MYLK (Myosin light chain kinase) in Macaca fascicularis [A0A2K5TQ66]

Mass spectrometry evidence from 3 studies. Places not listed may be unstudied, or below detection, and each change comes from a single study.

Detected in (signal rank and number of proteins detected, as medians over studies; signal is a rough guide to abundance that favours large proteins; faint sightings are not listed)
spinal cord	rank 1700 of 5200 (1 study)
liver	rank 1600 of 4300 (1 study)
cerebral cortex	rank 1800 of 5300 (1 study)

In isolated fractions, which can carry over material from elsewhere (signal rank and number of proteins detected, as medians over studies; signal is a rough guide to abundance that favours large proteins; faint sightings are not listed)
cerebral cortex, synaptosomes	rank 1900 of 7900 (1 study)